== Cfb – Uncharacterized protein in Cavia porcellus ==

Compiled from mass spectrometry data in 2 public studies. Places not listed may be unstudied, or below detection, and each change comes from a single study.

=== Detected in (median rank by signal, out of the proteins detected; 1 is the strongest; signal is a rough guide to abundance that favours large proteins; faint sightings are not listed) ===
• choroid — rank 220 of 6700 (1 study)
• sclera — rank 320 of 6100 (1 study)
• cochlea — rank 500 of 1300 (1 study)